# Phf10 (PHD finger protein 10), Rattus norvegicus

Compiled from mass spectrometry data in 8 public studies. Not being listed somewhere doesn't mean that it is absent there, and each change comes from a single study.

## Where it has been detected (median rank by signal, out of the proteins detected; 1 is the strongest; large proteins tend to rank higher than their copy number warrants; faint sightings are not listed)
- INS-1E cells  no. 630 of 10000 (1 study)
- thymus  no. 2300 of 3800 (1 study)
- bone marrow mesenchymal stromal cells  no. 3200 of 7300 (1 study)
- R28 cells  no. 2600 of 4200 (1 study)
- heart primordium  no. 3600 of 7200 (1 study)
- primitive heart tube  no. 4000 of 7100 (1 study)
- neurointermediate lobe of pituitary  no. 4700 of 7800 (1 study)
- cultured neuronal cells  no. 4300 of 6300 (1 study)

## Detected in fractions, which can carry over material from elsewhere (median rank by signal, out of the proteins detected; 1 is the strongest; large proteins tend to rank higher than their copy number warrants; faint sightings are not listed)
- INS-1E cells, nucleus  no. 360 of 9300 (1 study)
- INS-1E cells, membranes  no. 500 of 9300 (1 study)
- INS-1E cells, cytoplasm  no. 1600 of 6800 (1 study)

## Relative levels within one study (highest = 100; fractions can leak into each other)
- fractions of INS-1E cells: nucleus 100, membranes 40, whole 29, cytoplasm 11

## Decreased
- lung tissue of rats; 3 h after oleic acid vs before treatment: 2.1× (n=3)

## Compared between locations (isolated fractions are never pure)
- Rattus norvegicus INS-1E cells; cytoplasm vs total lysate: 3.5× lower (n=3)
- Rattus norvegicus INS-1E cells; nucleus vs total lysate: 3.1× higher (n=3)